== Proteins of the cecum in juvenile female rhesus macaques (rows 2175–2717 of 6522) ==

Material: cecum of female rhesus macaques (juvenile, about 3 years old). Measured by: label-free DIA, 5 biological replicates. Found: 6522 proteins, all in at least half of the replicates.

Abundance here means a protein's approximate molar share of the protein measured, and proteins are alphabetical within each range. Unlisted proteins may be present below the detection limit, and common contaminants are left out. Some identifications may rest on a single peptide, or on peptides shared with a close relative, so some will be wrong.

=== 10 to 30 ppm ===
- A0A0H4LDU5 Immunglobulin light chain variable region
- A0A0H4LVG0 Immunglobulin light chain variable region
- A0A1D5Q0H3
- A0A1D5Q150
- A0A1D5Q1E8
- A0A1D5Q209
- A0A1D5Q2E5
- A0A1D5Q3S8
- A0A1D5Q4F5
- A0A1D5Q5D5
- A0A1D5Q5U2
- A0A1D5Q808
- A0A1D5Q8U3
- A0A1D5Q8Z6
- A0A1D5QAC7
- A0A1D5QB80
- A0A1D5QBE1
- A0A1D5QC08
- A0A1D5QC65
- A0A1D5QEL7
- A0A1D5QEX4
- A0A1D5QF64
- A0A1D5QFB9
- A0A1D5QFC8
- A0A1D5QFV4
- A0A1D5QGA4
- A0A1D5QGI9
- A0A1D5QKE3
- A0A1D5QKQ0
- A0A1D5QKZ2
- A0A1D5QLS5
- A0A1D5QMC0
- A0A1D5QMU2
- A0A1D5QQW2
- A0A1D5QSQ9
- A0A1D5QTB6
- A0A1D5QUD4
- A0A1D5QUH2
- A0A1D5QW74
- A0A1D5QXI6
- A0A1D5R071
- A0A1D5R126
- A0A1D5R1Y1
- A0A1D5R3L5
- A0A1D5R483
- A0A1D5R6V8
- A0A1D5R7G8
- A0A1D5R9F9
- A0A1D5RAG9
- A0A1D5RAY5
- A0A1D5RBV9
- A0A1D5RCQ1
- A0A1D5RD87
- A0A1D5REF1
- A0A1D5RGR6
- A0A1D5RHL0
- A0A1D5RIS9
- A0A1D5RJA5
- A0A1D5RKV9
- A0A1D5RL09
- A0A1D5RL12
- ABCB7 Iron-sulfur clusters transporter ABCB7, mitochondrial
- ACAD11 Acyl-CoA dehydrogenase family member 11
- ACBD3 Golgi resident protein GCP60
- ACOT9 Acyl-CoA thioesterase 9
- ACSL4 long-chain-fatty-acid--CoA ligase
- ACTR10 Actin-related protein 10
- ADA Adenosine deaminase
- ADAR Double-stranded RNA-specific adenosine deaminase
- AGO2 Protein argonaute-2
- AGO3 Protein argonaute-3
- AGPAT1 1-acyl-sn-glycerol-3-phosphate acyltransferase
- AK2 Adenylate kinase 2, mitochondrial
- AKAP1 A-kinase anchor protein 1, mitochondrial
- ALOX15 Arachidonate 15-lipoxygenase
- ALOX5AP Arachidonate 5-lipoxygenase-activating protein
- ALPL Alkaline phosphatase
- ANK3 Ankyrin 3
- ANKFY1 Rabankyrin-5
- ANXA3 Annexin
- APCS Pentraxin family member
- APH1A Gamma-secretase subunit APH-1
- APIP Methylthioribulose-1-phosphate dehydratase
- APOC1B Apolipoprotein C-I, basic form
- ARHGAP17 Rho GTPase-activating protein 17
- ARHGEF16 Rho guanine nucleotide exchange factor 16
- ARL6IP1 ARL6 interacting reticulophagy regulator 1
- ARL8B ADP-ribosylation factor-like protein 8B
- ARSA Arylsulfatase A
- ASRGL1 Isoaspartyl peptidase/L-asparaginase
- ATG14 Autophagy related 14
- ATP2A3 Calcium-transporting ATPase
- ATP6V0A1 V-type proton ATPase subunit a
- AZGP1 Zinc-alpha-2-glycoprotein
- B3GNT7 Hexosyltransferase
- BACE2 Beta-secretase 2
- BCAS1 Brain enriched myelin associated protein 1
- BCAT1 Branched-chain-amino-acid aminotransferase
- BCLAF1 BCL2 associated transcription factor 1
- BOLA1 BolA-like protein 1
- BPHL Biphenyl hydrolase like
- C14H11orf98 Integrator complex subunit 5
- C1orf163 Cytochrome c oxidase assembly factor 7
- C2 Complement C2
- C2H3orf52 Chromosome 2 C3orf52 homolog
- CA14 carbonic anhydrase
- CAB39 Calcium-binding protein 39
- CADPS2 Calcium dependent secretion activator 2
- CAPN5 Calpain-5
- CAV2 Caveolin
- CBR4 3-oxoacyl-[acyl-carrier-protein] reductase
- CBX1 Chromobox 1
- CBX5 Chromobox 5
- CCAR1 Cell division cycle and apoptosis regulator protein 1
- CCDC50 Coiled-coil domain containing 50
- CD14 Monocyte differentiation antigen CD14
- CD2AP CD2 associated protein
- CD47 Leukocyte surface antigen CD47
- CD63 Tetraspanin
- CDC5L Cell division cycle 5-like protein
- CDV3 Protein CDV3 homolog isoform b
- CELA3B Chymotrypsin-like elastase family member 3B
- CGN Cingulin
- CHD4 Chromodomain-helicase-DNA-binding protein 4
- CHDH Choline dehydrogenase
- CHID1 Chitinase domain-containing protein 1
- CHPT1 Cholinephosphotransferase 1
- CKAP4 Cytoskeleton-associated protein 4
- CKM Creatine kinase M-type
- CLDN7 Claudin
- CLINT1 Clathrin interactor 1
- CMAS N-acylneuraminate cytidylyltransferase
- CNRIP1 CB1 cannabinoid receptor-interacting protein 1
- COA1 Cytochrome c oxidase assembly factor 1
- COL28A1 Collagen alpha-1(XXVIII) chain
- COL6A6 Collagen type VI alpha 6 chain
- COMMD1 COMM domain-containing protein 1
- COMMD3 COMM domain-containing protein 3
- COMTD1 Catechol-O-methyltransferase domain containing 1
- COPG2 Coatomer subunit gamma
- COPS6 COP9 signalosome complex subunit 6
- COPS8 COP9 signalosome complex subunit 8
- COQ6 Ubiquinone biosynthesis monooxygenase COQ6, mitochondrial
- COQ8A Atypical kinase COQ8A, mitochondrial
- CORO7 Coronin
- COX16 Cytochrome c oxidase assembly protein COX16 homolog, mitochondrial
- COX19 Cytochrome c oxidase assembly protein COX19
- COX7C Cytochrome c oxidase subunit 7C, mitochondrial
- CPB1 Carboxypeptidase B
- CPSF6 Cleavage and polyadenylation specificity factor subunit 6
- CPSF7 Cleavage and polyadenylation specificity factor subunit 7
- CPT2 Carnitine O-palmitoyltransferase 2, mitochondrial
- CRBN Protein cereblon
- CRMP1 Dihydropyrimidinase-related protein 1
- CRYZ Quinone oxidoreductase
- CSNK1D non-specific serine/threonine protein kinase
- CTBP1 C-terminal-binding protein 1
- CUL7 Large ribosomal subunit protein uL2m
- CYGB Cytoglobin
- CZIB CXXC motif containing zinc binding protein
- DAK Triokinase/FMN cyclase
- DCTN4 Dynactin subunit 4
- DDX46 Probable ATP-dependent RNA helicase DDX46
- DGKA Diacylglycerol kinase
- DHCR7 7-dehydrocholesterol reductase
- DHRS4 Dehydrogenase/reductase SDR family member 4
- DLG1 Disks large homolog 1
- DRG2 Developmentally-regulated GTP-binding protein 2
- DSC2 Desmocollin 2
- DTD1 D-aminoacyl-tRNA deacylase
- DUOX2 NAD(P)H oxidase (H2O2-forming)
- DYNLT1 Dynein light chain Tctex-type 1
- ECM1 Extracellular matrix protein 1
- EDC4 Enhancer of mRNA-decapping protein 4
- EFL1 Elongation factor like GTPase 1
- EFR3A Protein EFR3 homolog A
- EGK_00817 Complement component C8 beta chain
- EGK_01256 26S proteasome non-ATPase regulatory subunit 4
- EGK_01643 Bifunctional glutamate/proline--tRNA ligase
- EGK_02495 Protein CGI-301
- EGK_03315 SRCR domain-containing protein
- EGK_03515 Tyrosine--tRNA ligase
- EGK_05496 C-type lectin domain-containing protein
- EGK_05556 Ig-like domain-containing protein
- EGK_05656 Sulfotransferase
- EGK_05659 E3 SUMO-protein ligase RanBP2
- EGK_06873 Adrenal ferredoxin
- EGK_06926 Apolipoprotein A-IV
- EGK_06982 NLR family member X1
- EGK_07119 Isobutyryl-CoA dehydrogenase, mitochondrial
- EGK_07132 39S ribosomal protein L41, mitochondrial
- EGK_08732 Signal transducer and activator of transcription
- EGK_08755 Cytochrome c oxidase assembly factor 3
- EGK_08854 C-type mannose receptor 2
- EGK_08981 Lethal giant larvae homologue 2 domain-containing protein
- EGK_09063 Lysosomal alpha-glucosidase
- EGK_09938 Endophilin-A2
- EGK_10180 Deoxyribonuclease-2-alpha
- EGK_10361 GATA-type domain-containing protein
- EGK_11325 ADP-ribosylhydrolase ARH1
- EGK_11856 Methylcrotonoyl-CoA carboxylase subunit alpha, mitochondrial
- EGK_12303 E3 ubiquitin-protein ligase CHIP
- EGK_12823 Ubiquinone biosynthesis protein
- EGK_14330 AIG1-type G domain-containing protein
- EGK_14674 Small ribosomal subunit protein mS40
- EGK_14738 Complement factor B
- EGK_16133 ATP-binding cassette sub-family E member 1
- EGK_16488 Granzyme A
- EGK_16567 Microtubule-associated protein 1B
- EGK_16678 Stabilin-1
- EGK_16711 Aminopeptidase
- EGK_16822 HIT domain-containing protein
- EGK_17842 Protein unc-45 homolog A
- EGK_18368 nucleoside diphosphate phosphatase
- EGK_18630 Ig-like domain-containing protein
- EGK_18884 Ankyrin-1
- EGK_19801 RUN and FYVE domain-containing protein 2
- EGK_19911 Retinol-binding protein 4
- EGK_21557 Ig-like domain-containing protein
- EIF2B3 Translation initiation factor eIF2B subunit gamma
- EIF2S2 Eukaryotic translation initiation factor 2 subunit 2
- EIF3H Eukaryotic translation initiation factor 3 subunit H
- EIF5B Eukaryotic translation initiation factor 5B
- EPB41 Protein 4.1
- EPS15L1 Epidermal growth factor receptor substrate 15-like 1
- ERCC4 DNA repair endonuclease XPF
- F13A1 Coagulation factor XIII A chain
- F2 Prothrombin
- F6PM91 Unconventional myosin-IXb
- F6QKR4
- F6RPS6
- F6RUW5
- F6T7J4
- F6TG20
- F6TLR3
- F6UEQ4
- F6VB85
- F6W1J6
- F6W1Y8
- F6XLX1
- F6XPQ9
- F6XVV5
- F6YF04
- F6YLF6
- F6YPE2
- F7ADC4
- F7ALB7
- F7CKN8
- F7CR07
- F7EEB8
- F7EHJ7
- F7FLE8
- F7FSF1
- F7G828
- F7GLR3
- F7GLW7
- F7GWU2
- F7GZB2
- F7H239
- F7HET5
- F7HJF7
- F7HPE5
- FABP3 Fatty acid binding protein 3
- FAF2 FAS-associated factor 2
- FAM162A Protein FAM162A
- FAM186B Family with sequence similarity 186 member B
- FBLN2 Fibulin-2
- FCGR3A Low affinity immunoglobulin gamma Fc region receptor III-A
- FEN1 Flap endonuclease 1
- FKBP9 peptidylprolyl isomerase
- FNBP1 Formin binding protein 1
- FUBP3 Far upstream element binding protein 3
- G7MVQ3
- G7N6Y5 Glycerol-3-phosphate dehydrogenase [NAD(+)]
- G7NR15
- GALT Galactose-1-phosphate uridylyltransferase
- GAPVD1 GTPase-activating protein and VPS9 domain-containing protein 1
- GATM Glycine amidinotransferase
- GCDH Glutaryl-CoA dehydrogenase, mitochondrial
- GCLM Glutamate--cysteine ligase regulatory subunit
- GDPD4 Glycerophosphodiester phosphodiesterase domain containing 4
- GET4 Guided entry of tail-anchored proteins factor 4
- GFM1 Elongation factor G, mitochondrial
- GLG1 Golgi apparatus protein 1
- GLRX5 Glutaredoxin-related protein 5, mitochondrial
- GNB4 G protein subunit beta 4
- GRIPAP1 GRIP1 associated protein 1
- GRPEL1 GrpE protein homolog
- GSK3B Glycogen synthase kinase-3 beta
- GSTA3 Glutathione S-transferase
- GUCY1A1 Guanylate cyclase soluble subunit alpha-1
- H9FVN2
- HAAO 3-hydroxyanthranilate 3,4-dioxygenase
- HEBP2 Heme-binding protein 2
- HGS Hepatocyte growth factor-regulated tyrosine kinase substrate
- HMGCS1 Hydroxymethylglutaryl-CoA synthase
- HMOX1 Heme oxygenase 1
- HSPBP1 Hsp70-binding protein 1
- HSPG2 Basement membrane-specific heparan sulfate proteoglycan core protein
- ICMT Protein-S-isoprenylcysteine O-methyltransferase
- IDO1 Indoleamine 2,3-dioxygenase 1
- IK IK cytokine
- IL16 Pro-interleukin-16
- ILVBL 2-hydroxyacyl-CoA lyase 2
- IMPA2 Inositol-1-monophosphatase
- IPO9 Importin 9
- IRF3 Interferon regulatory factor 3
- ISYNA1 Inositol-3-phosphate synthase 1
- ITGA3 Integrin subunit alpha 3
- ITGA9 Integrin alpha-9
- ITIH1 Inter-alpha-trypsin inhibitor heavy chain H1
- ITPK1 Inositol-tetrakisphosphate 1-kinase
- KDM1A Lysine-specific histone demethylase
- KIF13B Kinesin family member 13B
- KIF15 Kinesin-like protein KIF15
- KIFBP Nucleolar RNA helicase 2
- KPNA1 Importin subunit alpha
- KRTCAP2 Dolichyl-diphosphooligosaccharide--protein glycosyltransferase subunit KCP2
- LAD1 Ladinin-1
- LAMTOR1 Ragulator complex protein LAMTOR1
- LARS Leucine--tRNA ligase, cytoplasmic
- LMCD1 LIM and cysteine-rich domains protein 1
- LNPEP Leucyl-cystinyl aminopeptidase
- LNPK Endoplasmic reticulum junction formation protein lunapark
- LOC100428304 AIG1-type G domain-containing protein
- LOC695047 Regulator of solute carriers 1
- LOC706634 glutathione transferase
- LOC706710 Large ribosomal subunit protein mL62
- LOC715706 Schlafen family member 13
- LRBA Lipopolysaccharide-responsive and beige-like anchor protein
- LRRC47 Leucine-rich repeat-containing protein 47
- LRRC57 Leucine-rich repeat-containing protein 57
- LUC7L LUC7 like
- MACROD1 MACRO domain-containing protein 1
- Mamu-A1 MHC class I antigen
- Mamu-DPA1 MHC class II antigen
- Mamu-DQB1 MHC class II antigen
- Mamu-DRB1 MHC class II antigen
- MAN2A1 Alpha-mannosidase
- MAPK13 Mitogen-activated protein kinase 13
- MARK2 Serine/threonine-protein kinase MARK2
- MATN2 Matrilin-2
- MCM4 DNA replication licensing factor MCM4
- ME1 Malic enzyme
- MMP9 Matrix metalloproteinase-9
- MPEG1 Macrophage-expressed gene 1 protein
- MPP1 55 kDa erythrocyte membrane protein
- MPZ Myelin protein P0
- MRGPRF Mas-related G-protein coupled receptor member F
- MRI1 Methylthioribose-1-phosphate isomerase
- MRPL15 Large ribosomal subunit protein uL15m
- MRPL20 Large ribosomal subunit protein bL20m
- MRPL37 Large ribosomal subunit protein mL37
- MRPL39 Large ribosomal subunit protein mL39
- MRPL4 Large ribosomal subunit protein uL4m
- MRPL40 Large ribosomal subunit protein mL40
- MRPL49 Large ribosomal subunit protein mL49
- MRPL53 Large ribosomal subunit protein mL53
- MRPL9 Large ribosomal subunit protein bL9m
- MRRF Ribosome-recycling factor, mitochondrial
- MTDH Metadherin
- MTX2 Metaxin-2
- MYO18A Unconventional myosin-XVIIIa
- MYO1A Unconventional myosin-Ia
- MYO1B Unconventional myosin-Ib
- NAE1 NEDD8-activating enzyme E1 regulatory subunit
- NCK1 Cytoplasmic protein
- NCK2 Cytoplasmic protein
- NCLN Nicalin
- NCS1 Neuronal calcium sensor 1
- NCSTN Nicastrin
- NDRG3 NDRG family member 3
- NEK7 NEK6-subfamily protein kinase
- NIBAN2 Protein Niban 2
- NPC1 NPC intracellular cholesterol transporter 1
- NRAS small monomeric GTPase
- NT5C 5', 3'-nucleotidase, cytosolic
- NTPCR Cancer-related nucleoside-triphosphatase
- NUBP1 Cytosolic Fe-S cluster assembly factor NUBP1
- NUDT2 Bis(5'-nucleosyl)-tetraphosphatase [asymmetrical]
- NUP155 Nuclear pore complex protein Nup155
- NUP37 Nucleoporin Nup37
- NUP43 Nucleoporin 43
- NUTM1 NUT midline carcinoma family member 1
- NXN Nucleoredoxin
- OAS1 2'-5' oligoadenylate synthase
- OLFML3 Homeodomain interacting protein kinase 1
- OPA1 Dynamin-like GTPase OPA1, mitochondrial
- PBLD Phenazine biosynthesis-like domain-containing protein
- PCK1 Phosphoenolpyruvate carboxykinase, cytosolic [GTP]
- PCMTD1 Protein-L-isoaspartate O-methyltransferase domain-containing protein 1
- PCOLCE Procollagen C-endopeptidase enhancer 1
- PDS5B PDS5 cohesin associated factor B
- PDZD11 PDZ domain-containing protein 11
- PICALM Phosphatidylinositol-binding clathrin assembly protein
- PIGS Phosphatidylinositol glycan anchor biosynthesis class S
- PIR Pirin
- PITHD1 PITH domain-containing protein 1
- PLA2G2A Phospholipase A2
- PLBD1 Phospholipase B-like
- PLBD2 Phospholipase B-like
- PLIN1 Perilipin
- PLIN4 Perilipin 4
- PLOD3 procollagen-lysine 5-dioxygenase
- PLSCR4 Phospholipid scramblase
- PLXNB2 Plexin-B2
- PMPCA Mitochondrial-processing peptidase subunit alpha
- PNN Pinin
- PNPO Pyridoxine-5'-phosphate oxidase
- PNPT1 Polyribonucleotide nucleotidyltransferase 1, mitochondrial
- PON2 Paraoxonase
- PPCS Phosphopantothenate--cysteine ligase
- PPFIBP1 PPFIA binding protein 1
- PPIL1 Peptidyl-prolyl cis-trans isomerase
- PPM1A Protein phosphatase 1A
- PPM1G protein-serine/threonine phosphatase
- PPP2R2A Serine/threonine-protein phosphatase 2A 55 kDa regulatory subunit B
- PPP4C Serine/threonine-protein phosphatase
- PRKAR2B Protein kinase cAMP-dependent type II regulatory subunit beta
- PRKCA Protein kinase C
- PRMT5 Protein arginine N-methyltransferase 5
- PROS1 Vitamin K-dependent protein S
- PRPF6 Pre-mRNA-processing factor 6
- PSMB10 Proteasome subunit beta
- PSMD3 26S proteasome non-ATPase regulatory subunit 3
- PTGR2 Prostaglandin reductase 2
- PTP4A2 Protein tyrosine phosphatase 4A2
- PURB Purine rich element binding protein B
- RAA1 Angiogenin
- RAB27A small monomeric GTPase
- RAB6B Ras-related protein Rab-6B
- RAB9A small monomeric GTPase
- RABIF Guanine nucleotide exchange factor MSS4
- RALB small monomeric GTPase
- RAP2B Ras-related protein Rap-2
- RBM10 RNA binding motif protein 10
- RECQL ATP-dependent DNA helicase
- RFC4 Replication factor C subunit 4
- RHOB Rho-related GTP-binding protein RhoB
- RHOT2 Mitochondrial Rho GTPase
- RIPK3 Receptor-interacting serine/threonine-protein kinase 3
- RNF113A RING finger protein 113A
- RNF114 E3 ubiquitin-protein ligase RNF114
- RNF213 E3 ubiquitin-protein ligase RNF213
- RPA2 Replication protein A 32 kDa subunit
- RRM2 Ribonucleoside-diphosphate reductase subunit M2
- RSL1D1 Ribosomal L1 domain-containing protein 1
- RTN4IP1 NAD(P)H oxidoreductase RTN4IP1, mitochondrial
- S100A8 Protein S100
- SACM1L Phosphatidylinositol-3-phosphatase SAC1
- SATB2 DNA-binding protein SATB
- SCFD1 Sec1 family domain-containing protein 1
- SEC14L2 Mitochondrial fission process protein 1
- SEC23IP SEC23-interacting protein
- SEC62 Translocation protein SEC62
- SEC63 Translocation protein SEC63 homolog
- SERPIND1 Heparin cofactor 2
- SERPINF2 Serpin family F member 2
- SF3B6 Splicing factor 3B subunit 6
- SGPL1 Sphingosine-1-phosphate lyase 1
- SH3KBP1 SH3 domain-containing kinase-binding protein 1
- SIAE Sialate O-acetylesterase
- SIPA1L3 Signal induced proliferation associated 1 like 3
- SKIC8 Superkiller complex protein 8
- SLC22A18 Solute carrier family 22 member 18
- SLC26A2 Sulfate transporter
- SLC27A2 long-chain-fatty-acid--CoA ligase
- SLFN5 Schlafen family member 5
- SMARCC2 SWI/SNF complex subunit SMARCC2 isoform b
- SMC3 Structural maintenance of chromosomes protein
- SNRNP40 U5 small nuclear ribonucleoprotein 40 kDa protein
- SNX27 Sorting nexin-27
- SNX6 Sorting nexin
- SON Protein SON isoform F
- SORT1 Sortilin
- SRP68 Signal recognition particle subunit SRP68
- SRP72 Signal recognition particle 72
- SRPRB Signal recognition particle receptor subunit beta
- SRRM2 Serine/arginine repetitive matrix 2
- ST6GALNAC1 alpha-N-acetylgalactosaminide alpha-2,6-sialyltransferase
- STARD10 StAR related lipid transfer domain containing 10
- STK24 Serine/threonine-protein kinase 24
- STK38L non-specific serine/threonine protein kinase
- SUGT1 Protein SGT1 homolog
- SULT1A3 Sulfotransferase
- SUPT4H1 Transcription elongation factor SPT4
- SYTL2 Synaptotagmin-like protein 2
- TAF7 Transcription initiation factor TFIID subunit 7
- TAGLN3 Transgelin
- TAP2 Antigen peptide transporter 2
- TASOR2 Transcription activation suppressor family member 2
- TBC1D24 N-acetylglucosamine-6-phosphate deacetylase
- TBCD Tubulin-specific chaperone D
- TBL1X Transducin beta like 1 X-linked
- TCERG1 Transcription elongation regulator 1
- THOP1 Thimet oligopeptidase
- TINF2 Magnesium-dependent phosphatase 1
- TJP1 Zona occludens protein 1
- TMED4 Transmembrane emp24 domain-containing protein 4
- TMEM11 Transmembrane protein 11
- TMEM126A Transmembrane protein 126A
- TMEM167A Protein kish
- TMEM70 Transmembrane protein 70
- TMT1B Methyltransferase-like protein 7B
- TMX1 Thioredoxin-related transmembrane protein 1
- TNS3 Tensin 3
- TOR1A Torsin
- TP53I3 Quinone oxidoreductase PIG3 isoform 1
- TPMT Thiopurine S-methyltransferase
- TRAM1 Translocating chain-associated membrane protein
- TRIM25 E3 ubiquitin/ISG15 ligase TRIM25
- TRIP10 Thyroid hormone receptor interactor 10
- TRIP6 Thyroid hormone receptor interactor 6
- TRMT10C tRNA methyltransferase 10 homolog C
- TRMT112 Multifunctional methyltransferase subunit TRM112-like protein
- TRPM7 Signal peptide peptidase-like 2A
- TSFM Elongation factor Ts, mitochondrial
- TSG101 Tumor susceptibility 101
- U2SURP U2 snRNP-associated SURP motif-containing protein
- UBA3 NEDD8-activating enzyme E1 catalytic subunit
- UBA6 Ubiquitin-like modifier-activating enzyme 6
- UBAP2L Ubiquitin associated protein 2 like
- UBE2G1 Ubiquitin-conjugating enzyme E2 G1
- UBE2Z Ubiquitin-conjugating enzyme E2 Z
- UBFD1 Ubiquitin domain-containing protein UBFD1
- UBR4 Ubiquitin protein ligase E3 component n-recognin 4
- UCHL5 ubiquitinyl hydrolase 1
- UFL1 E3 UFM1-protein ligase 1
- UROD Uroporphyrinogen decarboxylase
- USP15 Ubiquitin carboxyl-terminal hydrolase
- VCAN Versican core protein
- VILL Villin like
- VIP VIP peptides isoform 1 preproprotein
- VNN1 Pantetheinase
- VPS25 Vacuolar protein-sorting-associated protein 25
- VPS26C Vacuolar protein sorting-associated protein 26C
- VPS28 Vacuolar protein sorting-associated protein 28 homolog
- WASF2 Wiskott-Aldrich syndrome protein family member
- WFDC2 WAP four-disulfide core domain protein 2
- XDH Xanthine dehydrogenase/oxidase
- XRN2 5'-3' exoribonuclease
- YIPF5 Protein YIPF
- ZNF514 Small ribosomal subunit protein uS5m